NPC2 (NPC intracellular cholesterol transporter 2), Homo sapiens (entries 1 to 284 of 1136)

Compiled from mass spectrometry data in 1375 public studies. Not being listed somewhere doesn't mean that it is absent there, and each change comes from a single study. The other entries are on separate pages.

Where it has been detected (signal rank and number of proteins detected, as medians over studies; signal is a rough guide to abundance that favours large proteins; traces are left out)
• semen	rank 12 of 1300 (2 studies, 11 to 12)
• seminal plasma	rank 14 of 460 (2 studies, 11 to 17)
• adipose tissue mast cells	rank 43 of 3000 (1 study)
• skin-derived mast cells	rank 79 of 4100 (1 study)
• skin mast cells	rank 68 of 2900 (1 study)
• lymph node	rank 63 of 2000 (1 study)
• microglia	rank 120 of 7200 (1 study)
• tumor-associated macrophages	rank 120 of 4700 (2 studies, 39 to 200)
• CuFi-5 cells	rank 120 of 3700 (1 study)
• iPSC-derived microglia	rank 140 of 4800 (4 studies, 56 to 500)
• EBC-1 cells	rank 140 of 5000 (2 studies, 110 to 170)
• A431 cells	rank 190 of 6200 (4 studies, 57 to 1500)
• differentiated neurons	rank 140 of 3200 (1 study)
• testicular peritubular cells	rank 130 of 2600 (2 studies, 110 to 150)
• iPSC-derived macrophages	rank 170 of 4500 (4 studies, 37 to 240)
• pericytes (Homo sapiens with Severe acute respiratory syndrome coronavirus 2)	rank 210 of 6500 (1 study)
• aqueous humor	rank 69 of 700 (7 studies, 52 to 130)
• pericytes (Homo sapiens with Human immunodeficiency virus 1 with Severe acute respiratory syndrome coronavirus 2)	rank 210 of 6500 (1 study)
• iPSC-derived retinal pigment epithelium	rank 270 of 7600 (1 study)
• cortex-derived Silk-Ovarioids	rank 77 of 580 (1 study)
• retinal pigment epithelium	rank 270 of 7100 (1 study)
• iPSC-derived astrocytes	rank 270 of 6800 (3 studies, 150 to 420)
• cerebrospinal fluid	rank 89 of 720 (33 studies, middle half 78 to 130)
• 1411H cells	rank 150 of 2100 (1 study)
• sweat	rank 100 of 920 (2 studies, 100 to 110)
• leukemic stem/progenitor cells	rank 310 of 7800 (1 study)
• SW1990 cells	rank 300 of 7000 (1 study)
• endothelial colony forming cells	rank 330 of 8300 (1 study)
• valve interstitial cells	rank 320 of 7600 (1 study)
• bronchoalveolar lavage fluid	rank 130 of 1400 (4 studies, 86 to 360)
• vitreous humor	rank 89 of 600 (4 studies, 37 to 210)
• feces	rank 91 of 610 (1 study)
• ReN-derived astrocytes	rank 180 of 2300 (1 study)
• monocyte-derived macrophages	rank 250 of 4300 (9 studies, middle half 74 to 400)
• monocyte-derived mature dendritic cells (Homo sapiens with Human alphaherpesvirus 1)	rank 240 of 3900 (1 study)
• monocyte-derived mature dendritic cells (Homo sapiens with Human alphaherpesvirus 2)	rank 250 of 3900 (1 study)
• cardiac endothelial cells	rank 370 of 8400 (1 study)
• IMR-90 cells	rank 350 of 7500 (1 study)
• induced hepatocytes	rank 320 of 5900 (1 study)
• blood outgrowth endothelial cells	rank 380 of 8300 (1 study)
• circulating osteoprogenitor cells	rank 220 of 2900 (1 study)
• hepatocyte-like cells	rank 240 of 3300 (1 study)
• mature monocyte-derived dendritic cells (Homo sapiens with human herpesvirus 2)	rank 260 of 3800 (1 study)
• low-grade serous ovarian carcinoma cell lines	rank 310 of 5500 (1 study)
• mature monocyte-derived dendritic cells (Homo sapiens with human herpesvirus 1)	rank 260 of 3800 (1 study)
• dermal interstitial fluid	rank 150 of 1300 (1 study)
• HSC-6 cells	rank 250 of 3200 (1 study)
• differentiated neural progenitor cells	rank 350 of 5900 (1 study)
• mobilized peripheral blood CD34+ cells	rank 420 of 8300 (1 study)
• alveolar type 2 epithelial cells	rank 240 of 2600 (1 study)
• SCC-25 cells	rank 270 of 3300 (1 study)
• kidney endothelial cells	rank 440 of 8500 (1 study)
• medulla-derived Silk-Ovarioids	rank 120 of 580 (1 study)
• endometrium	rank 310 of 4000 (1 study)
• uterine fluid	rank 240 of 2400 (1 study)
• monocyte-derived mature dendritic cells	rank 310 of 3900 (1 study)
• lung endothelial cells	rank 460 of 8500 (1 study)
• sputum	rank 190 of 1400 (4 studies, 160 to 370)
• brain endothelial cells	rank 490 of 8500 (1 study)
• liver endothelial cells	rank 510 of 8400 (1 study)
• N/TERT-1 keratinocytes	rank 460 of 6900 (1 study)
• seminal vesicle	rank 240 of 1800 (1 study)
• macrophages	rank 350 of 3900 (1 study)
• pericytes	rank 460 of 6500 (1 study)
• tear fluid	rank 300 of 2700 (6 studies, 150 to 830)
• monocyte-derived dendritic cells	rank 270 of 2100 (1 study)
• SK-MEL-239 cells	rank 400 of 4700 (1 study)
• hTERT RPE-1 cells	rank 500 of 7100 (3 studies, 340 to 1300)
• pancreatic duct-like organoids	rank 430 of 5200 (2 studies, 180 to 680)
• A431/CCKBR cells	rank 360 of 3500 (1 study)
• BEAS-2B cells	rank 310 of 2500 (3 studies, 150 to 1000)
• kidney cortex	rank 420 of 4600 (2 studies, 230 to 620)
• menstrual blood-derived mesenchymal stem cells	rank 220 of 1300 (1 study)
• mature monocyte-derived dendritic cells	rank 390 of 3800 (1 study)
• intracellular in epithelial cells (Pseudomonas aeruginosa with Homo sapiens)	rank 410 of 4200 (1 study)
• blood neutrophils	rank 370 of 3500 (10 studies, middle half 280 to 550)
• urine	rank 190 of 810 (14 studies, middle half 130 to 200)
• hESC-derived organoids	rank 560 of 7200 (1 study)
• peripheral blood AML blasts	rank 500 of 5500 (1 study)
• H441 cells	rank 600 of 7600 (3 studies, 410 to 600)
• iPSC-derived midbrain dopaminergic neurons	rank 570 of 6800 (2 studies, 350 to 800)
• kidney tubulointerstitium	rank 580 of 6800 (1 study)
• telencephalic organoids	rank 550 of 5900 (1 study)
• THP-1 macrophages	rank 410 of 3200 (11 studies, middle half 280 to 470)
• Mono-Mac-6 cells	rank 560 of 6000 (1 study)
• breast milk	rank 160 of 460 (1 study)
• lung microvascular endothelial cells	rank 490 of 4600 (1 study)
• head and neck squamous cell carcinoma tumor	rank 700 of 9200 (1 study)
• peripheral blood leukemia cells	rank 550 of 5600 (3 studies, 450 to 610)
• synovial fibroblasts	rank 470 of 4100 (2 studies, 400 to 540)
• neutrophils	rank 400 of 2900 (5 studies, 120 to 500)
• astrocytes (Homo sapiens with Human immunodeficiency virus 1 with Severe acute respiratory syndrome coronavirus 2)	rank 560 of 5600 (1 study)
• LGG275 astrocytoma cells	rank 550 of 5300 (1 study)
• NCI-H660 cells	rank 730 of 9500 (1 study)
• CD34+ hematopoietic stem/progenitor cells	rank 640 of 7000 (1 study)
• aortic valve	rank 470 of 3800 (1 study)
• tear fluid and conjunctival cells	rank 260 of 1100 (1 study)
• SK-MEL-2 cells	rank 640 of 6600 (1 study)
• iPSC-derived neural stem cells (Homo sapiens with Dengue virus)	rank 310 of 1500 (1 study)
• H1975 cells	rank 440 of 3000 (1 study)
• amniotic fluid cells	rank 330 of 1800 (3 studies, 180 to 540)
• RCC4 cells	rank 640 of 6300 (1 study)
• neural progenitor cells	rank 700 of 7300 (3 studies, 470 to 1200)
• intestinal organoid monolayers (Homo sapiens with microbial community)	rank 660 of 6300 (1 study)
• gastric cancer cell lines	rank 720 of 7500 (1 study)
• Tig120 fibroblasts	rank 500 of 3500 (1 study)
• gingival crevicular fluid	rank 250 of 880 (1 study)
• neuroepithelial stem cells	rank 480 of 3200 (1 study)
• limbal epithelial stem cells	rank 540 of 4100 (1 study)
• epidermal keratinocytes	rank 390 of 2100 (2 studies, 360 to 430)
• MCF10A cells	rank 500 of 3400 (9 studies, middle half 460 to 1100)
• kidney tubular epithelial cells	rank 830 of 9200 (1 study)
• kidney	rank 480 of 3100 (8 studies, middle half 330 to 580)
• cardiac microtissue	rank 500 of 3300 (1 study)
• epithelium overlying fibroblastic foci	rank 440 of 2500 (1 study)
• neural stem cell spheroids	rank 450 of 2600 (1 study)
• astrocytes (Homo sapiens with Severe acute respiratory syndrome coronavirus 2)	rank 660 of 5600 (1 study)
• nasal secretions	rank 330 of 1400 (1 study)
• ovarian tumor	rank 770 of 7300 (3 studies, 400 to 1100)
• OMM2.3 cells	rank 520 of 3300 (1 study)
• WM239A cells	rank 770 of 7200 (1 study)
• thyroid	rank 400 of 1900 (3 studies, 390 to 920)
• LX-2 cells	rank 780 of 7300 (2 studies, 680 to 880)
• bronchoalveolar lavage fluid (Homo sapiens with Severe acute respiratory syndrome coronavirus 2)	rank 250 of 720 (1 study)
• ML-2 cells	rank 700 of 5800 (1 study)
• sperm	rank 530 of 3300 (8 studies, middle half 350 to 770)
• saliva	rank 250 of 740 (11 studies, middle half 180 to 340)
• 3D intestinal model	rank 310 of 1100 (1 study)
• nasal epithelium ALI culture	rank 620 of 4300 (1 study)
• colon submucosa/wall	rank 520 of 3000 (1 study)
• iPSC-derived neural stem cells	rank 370 of 1500 (1 study)
• motor cortex	rank 530 of 3000 (1 study)
• aortic endothelial cells	rank 760 of 6100 (2 studies, 370 to 1100)
• stratum corneum	rank 580 of 3500 (1 study)
• HPAC cells	rank 480 of 2400 (3 studies, 430 to 790)
• bone marrow leukemic blasts	rank 460 of 2200 (1 study)
• astrocytes	rank 620 of 4000 (3 studies, 400 to 920)
• Ewing sarcoma cells	rank 840 of 7300 (1 study)
• lentoid bodies	rank 930 of 8700 (1 study)
• internal thoracic artery endothelial cells	rank 550 of 3000 (1 study)
• skin organoid epidermis	rank 840 of 7100 (1 study)
• cytotrophoblast progenitor cells	rank 550 of 2900 (1 study)
• honeycomb cyst airway	rank 610 of 3500 (1 study)
• SCaBER cells	rank 760 of 5400 (1 study)
• organotypic epidermis	rank 850 of 6700 (1 study)
• iPSC-derived neural stem cells (Homo sapiens with Zika virus)	rank 400 of 1500 (1 study)
• cardiac organoids	rank 750 of 5200 (2 studies, 450 to 1100)
• colon cancer cells	rank 810 of 6100 (1 study)
• NCI-H1975 cells	rank 930 of 7900 (1 study)
• monocytes (Homo sapiens with Zika virus)	rank 560 of 2800 (1 study)
• HepaRG cells	rank 490 of 2200 (3 studies, 420 to 630)
• hepatic progenitor cells	rank 610 of 3400 (1 study)
• NCI-H292 cells	rank 810 of 6000 (1 study)
• MFM223 and MDA-MB-231 cells	rank 880 of 6900 (1 study)
• diffuse intrinsic pontine glioma cells	rank 610 of 3300 (1 study)
• nasal epithelium ALI culture (Homo sapiens with Severe acute respiratory syndrome coronavirus 2)	rank 700 of 4300 (1 study)
• SW480 cells	rank 860 of 6500 (9 studies, middle half 290 to 1100)
• high-grade glioma	rank 720 of 4600 (1 study)
• articular chondrocytes	rank 680 of 4000 (2 studies, 140 to 1200)
• medulla oblongata	rank 580 of 2900 (1 study)
• bone marrow plasma cells	rank 760 of 4900 (2 studies, 590 to 930)
• coronary artery endothelial cells	rank 680 of 3900 (4 studies, 410 to 1000)
• vertebra	rank 820 of 5700 (1 study)
• blood serum	rank 400 of 1300 (1 study)
• 3D bone model	rank 630 of 3300 (1 study)
• neural stem cells	rank 1000 of 8400 (2 studies, 650 to 1400)
• umbilical vein endothelial cells	rank 700 of 4100 (6 studies, 440 to 2800)
• thyroid gland	rank 700 of 4000 (3 studies, 140 to 1200)
• sonicate fluid	rank 480 of 1900 (2 studies, 180 to 780)
• KYSE-270 cells	rank 1000 of 8300 (1 study)
• BJ-5ta cells	rank 900 of 6400 (1 study)
• induced pluripotent stem cells	rank 960 of 7300 (16 studies, middle half 700 to 1300)
• iPS cells	rank 650 of 3400 (5 studies, 560 to 3200)
• HFF-1 cells (Homo sapiens with Monkeypox virus)	rank 620 of 3000 (1 study)
• HGEK-16 gingival keratinocytes	rank 630 of 3100 (1 study)
• lung	rank 640 of 3200 (10 studies, middle half 350 to 960)
• AGS cells	rank 820 of 5300 (3 studies, 730 to 1100)
• lymphoma cell lines	rank 1100 of 9100 (1 study)
• kidney organoids	rank 710 of 3800 (2 studies, 440 to 980)
• double-positive cells	rank 870 of 5800 (1 study)
• hTERT-BJ-5ta fibroblasts	rank 550 of 2300 (1 study)
• lung tumor	rank 860 of 5700 (4 studies, 570 to 1600)
• iPSC-derived cardiomyocytes	rank 780 of 4600 (8 studies, middle half 470 to 1200)
• intestinal epithelial cell monolayers	rank 850 of 5500 (1 study)
• jejunal enteroids	rank 950 of 6700 (1 study)
• MM6 cells	rank 890 of 5900 (1 study)
• HepG2 cells	rank 910 of 6200 (19 studies, middle half 630 to 1500)
• cultured adipocytes	rank 900 of 6000 (1 study)
• trophectoderm-like cells	rank 1100 of 8600 (1 study)
• luminal progenitor cells	rank 900 of 5800 (1 study)
• HUVEC	rank 940 of 6300 (6 studies, 440 to 1700)
• K029A cells	rank 960 of 6600 (1 study)
• Capan-2 cells	rank 580 of 2400 (3 studies, 490 to 1700)
• U937 cells	rank 870 of 5400 (6 studies, 230 to 1900)
• DKFZ-BT66 cells	rank 900 of 5700 (1 study)
• chorionic villus	rank 310 of 680 (1 study)
• skeletal muscle myotubes	rank 710 of 3400 (2 studies, 390 to 1000)
• HT-1080 cells	rank 980 of 6600 (4 studies, 500 to 1400)
• U1 cells (Homo sapiens with Human immunodeficiency virus 1)	rank 980 of 6400 (1 study)
• SNU-C5 cells (Homo sapiens with Escherichia coli)	rank 1200 of 9100 (1 study)
• brain microvascular endothelial cells	rank 860 of 4900 (5 studies, 720 to 1200)
• lung adenocarcinoma cells	rank 1000 of 7100 (2 studies, 630 to 1500)
• amnion	rank 570 of 2100 (1 study)
• KGN cells	rank 800 of 4100 (3 studies, 580 to 850)
• HGEK-16 gingival keratinocytes (Homo sapiens with Aggregatibacter actinomycetemcomitans)	rank 720 of 3300 (1 study)
• air-liquid interface bronchial epithelial cultures (Homo sapiens with Rhinovirus C)	rank 540 of 1900 (1 study)
• PL-21 cells	rank 950 of 5700 (1 study)
• pelvis	rank 920 of 5400 (1 study)
• OV231 cells	rank 1100 of 7200 (1 study)
• SNU-C5 cells	rank 1100 of 8000 (1 study)
• N/TERT keratinocytes	rank 870 of 4700 (1 study)
• MNT-1 cells	rank 960 of 5800 (2 studies, 740 to 1200)
• pancreatic stellate cells	rank 650 of 2600 (2 studies, 440 to 860)
• JSQ-3 cells	rank 730 of 3300 (1 study)
• cardiac fibroblasts	rank 720 of 3200 (2 studies, 710 to 730)
• RPTEC/TERT1 cells	rank 740 of 3300 (2 studies, 660 to 830)
• KMS-34 cells	rank 880 of 4700 (1 study)
• HBLAK cells	rank 640 of 2400 (1 study)
• iPSC-derived myoblasts	rank 980 of 5700 (1 study)
• prostate cancer organoids	rank 1100 of 7100 (1 study)
• mammary epithelial and breast cancer cell lines	rank 860 of 4300 (1 study)
• stem cell-derived cerebral organoids	rank 990 of 5600 (1 study)
• neurons	rank 1000 of 5800 (1 study)
• bronchial epithelial cells (Homo sapiens with Severe acute respiratory syndrome coronavirus 2)	rank 970 of 5400 (1 study)
• hepatic stellate cells	rank 1100 of 6400 (1 study)
• HGEK-16 gingival keratinocytes (Homo sapiens with Aggregatibacter aphrophilus)	rank 770 of 3300 (1 study)
• glioblastoma cells	rank 940 of 5000 (6 studies, 320 to 3100)
• osteoblasts	rank 1100 of 7100 (1 study)
• iPSC-derived astrocytes (Homo sapiens with JC polyomavirus)	rank 1200 of 7600 (1 study)
• low-density neutrophils	rank 770 of 3200 (1 study)
• prostate cancer cells	rank 1100 of 7100 (3 studies, 730 to 2600)
• Calu-3 cells	rank 1200 of 7400 (2 studies, 1100 to 1200)
• U2OS cells	rank 950 of 4800 (20 studies, middle half 700 to 1600)
• decidua	rank 600 of 1900 (1 study)
• peripheral blood leukocytes	rank 880 of 4100 (1 study)
• dermal fibroblasts	rank 1000 of 5300 (8 studies, middle half 720 to 1200)
• SiHa cells (Homo sapiens with Human papillomavirus type 16)	rank 860 of 3900 (1 study)
• HGEK-16 gingival keratinocytes (Homo sapiens with Aggregatibacter aphrophilus with Aggregatibacter actinomycetemcomitans)	rank 800 of 3300 (1 study)
• ocular surface	rank 550 of 1600 (1 study)
• Caco-2 cells	rank 1000 of 5200 (5 studies, 570 to 1900)
• saliva (microbial community with Homo sapiens)	rank 470 of 1100 (1 study)
• SQ20B cells	rank 790 of 3200 (1 study)
• differentiated SH-SY5Y cells	rank 510 of 1300 (1 study)
• SK-MEL-28 cells	rank 1200 of 7000 (2 studies, 1000 to 1300)
• iPSC-derived cardiomyocyte differentiation culture	rank 930 of 4400 (1 study)
• enteroids	rank 1100 of 6300 (1 study)
• MelJuSo cells	rank 1000 of 5000 (2 studies, 240 to 1800)
• THP-1 macrophages (Homo sapiens with Vaccinia virus)	rank 1200 of 7200 (1 study)
• anus	rank 720 of 2600 (1 study)
• bone marrow mesenchymal progenitor cells	rank 840 of 3500 (1 study)
• LPS141 cells	rank 1200 of 6600 (1 study)
• fibroblasts (Homo sapiens with human cytomegalovirus)	rank 1200 of 6600 (1 study)
• white matter	rank 860 of 3600 (3 studies, 810 to 3400)
• LNCaP AI cells	rank 1200 of 6700 (1 study)
• LS180 cells	rank 1500 of 11000 (1 study)
• stem cell-derived islets	rank 980 of 4700 (1 study)
• femoral artery	rank 870 of 3600 (1 study)
• ARPE-19 cells	rank 1200 of 6600 (2 studies, 600 to 1700)
• HPDE cells	rank 730 of 2500 (1 study)
• granulosa cells	rank 840 of 3400 (3 studies, 570 to 1600)
• SF188 cells	rank 760 of 2800 (1 study)
• SK-N-SH cells (Homo sapiens with Severe acute respiratory syndrome coronavirus 2)	rank 990 of 4600 (1 study)
• HCA2 fibroblasts	rank 640 of 2000 (1 study)
• AML blasts	rank 1100 of 5800 (2 studies, 900 to 1300)
• pancreatic tumor	rank 1000 of 5100 (4 studies, 330 to 1600)
• Huh7 cells	rank 1300 of 7300 (10 studies, middle half 740 to 2800)
• liver sinusoidal endothelial cells	rank 1200 of 6800 (1 study)
• surgical drain fluid	rank 610 of 1700 (1 study)
• BLM cells	rank 1300 of 7700 (1 study)
• LS174T cells	rank 1000 of 4700 (2 studies, 660 to 1400)
• tumor	rank 1200 of 6200 (1 study)
• placenta barrier model	rank 1200 of 7000 (1 study)
• coronary artery smooth muscle cells	rank 910 of 3700 (2 studies, 670 to 1100)
• H1688 cells	rank 700 of 2200 (1 study)
• SU.86.86 cells	rank 1300 of 7900 (1 study)
• SNU-423 cells	rank 1200 of 6600 (1 study)
• myotubes	rank 910 of 3700 (2 studies, 370 to 1500)
• pancreatic β-like cell spheroids	rank 730 of 2400 (1 study)
• UMRC-2 cells	rank 740 of 2400 (1 study)
• Panc-1 cells	rank 1100 of 5300 (7 studies, 1000 to 3700)
• aortic smooth muscle cells	rank 1100 of 5300 (1 study)
• blood plasma	rank 440 of 820 (2 studies, 330 to 550)
• wound fluid	rank 420 of 750 (1 study)
• podocytes	rank 790 of 2700 (2 studies, 600 to 980)